# Danio rerio rbm39b RNA-binding motif protein 39b

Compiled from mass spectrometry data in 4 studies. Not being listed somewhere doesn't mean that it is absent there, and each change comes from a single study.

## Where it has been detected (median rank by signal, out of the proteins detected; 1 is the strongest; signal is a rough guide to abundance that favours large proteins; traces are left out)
- liver — #1800 of 5200 (1 study)
- sperm — #1800 of 4700 (1 study)
- PAC2 cells — #3300 of 6400 (1 study)
- larval trunk — #3600 of 5700 (1 study)